# Protein canopy-like 4 (I79_018700), Cricetulus griseus [G3I5F4]

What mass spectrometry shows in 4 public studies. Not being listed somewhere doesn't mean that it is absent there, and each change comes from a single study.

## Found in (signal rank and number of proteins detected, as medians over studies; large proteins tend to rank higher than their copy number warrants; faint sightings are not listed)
- CHO-K1 cells	rank 1700 of 4400 (3 studies, 1500 to 1800)
- CHO-K1GS cells	rank 2500 of 4700 (1 study)

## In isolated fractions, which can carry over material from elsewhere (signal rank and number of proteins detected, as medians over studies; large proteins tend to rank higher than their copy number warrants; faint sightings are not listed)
- CHO cells, subcellular fractions pooled	rank 1300 of 4600 (1 study)